# SCO3887 – Partitioning or sporulation protein in Streptomyces coelicolor

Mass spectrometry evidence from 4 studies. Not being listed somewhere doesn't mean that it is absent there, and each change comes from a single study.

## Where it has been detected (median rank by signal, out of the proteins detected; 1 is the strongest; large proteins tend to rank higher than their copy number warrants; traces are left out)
  cultured cells; no. 610 of 1900 (4 studies, 540 to 1000)

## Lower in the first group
  65 h vs 33 h after inoculation (after vs before phosphate depletion) — mycelium of Streptomyces coelicolor M1152 from batch fermentations — 1.7x (n=3)
  strain 2H1I vs wild type — Streptomyces coelicolor colonies grown on SFM agar — 1.9x (n=3)
  strain 9H1A vs wild type — Streptomyces coelicolor colonies grown on SFM agar — 2.2x (n=3)